Danio rerio cryba1b – Crystallin, beta A1b

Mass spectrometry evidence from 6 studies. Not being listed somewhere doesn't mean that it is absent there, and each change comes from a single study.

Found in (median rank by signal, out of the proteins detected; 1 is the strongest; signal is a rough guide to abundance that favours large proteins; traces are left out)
- eye  no. 230 of 1700 (2 studies, 53 to 410)
- embryo  no. 240 of 1000 (2 studies, 150 to 340)
- larva  no. 470 of 1300 (1 study)

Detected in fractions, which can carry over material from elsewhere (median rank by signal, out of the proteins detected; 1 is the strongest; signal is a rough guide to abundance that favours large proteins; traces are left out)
- lens, nucleus  no. 28 of 1500 (1 study)
- lens, cortex  no. 35 of 1600 (1 study)

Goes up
- whole eyes of adult zebrafish | bbs1 knockout vs wild type | 2.1× (n=4)

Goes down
- deyolked whole zebrafish larvae | eif2b3 knockout vs wild type | 2.2× (n=3)

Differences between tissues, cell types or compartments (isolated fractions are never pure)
- lens of adult wild-type AB zebrafish | lens nucleus vs lens cortex | 2.2× higher (n=3)